# Equus caballus EMC3 – ER membrane protein complex subunit 3

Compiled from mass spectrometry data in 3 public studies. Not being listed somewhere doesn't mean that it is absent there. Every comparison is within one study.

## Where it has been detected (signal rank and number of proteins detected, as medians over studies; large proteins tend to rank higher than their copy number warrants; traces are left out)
* deep digital flexor tendon	#860 of 3900 (1 study)
* common digital extensor tendon	#910 of 3800 (1 study)
* superficial digital flexor tendon	#1000 of 4600 (1 study)
* myofibroblasts	#2100 of 3200 (1 study)
* left ventricle	#3100 of 4500 (1 study)